Apis mellifera L-gulonate 3-dehydrogenase (406119)

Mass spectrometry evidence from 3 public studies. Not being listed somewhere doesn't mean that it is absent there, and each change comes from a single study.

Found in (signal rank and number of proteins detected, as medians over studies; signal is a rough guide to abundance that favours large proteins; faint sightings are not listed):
* whole body	rank 370 of 1700 (1 study)
* venom	rank 240 of 450 (1 study)
* sperm	rank 1100 of 3400 (1 study)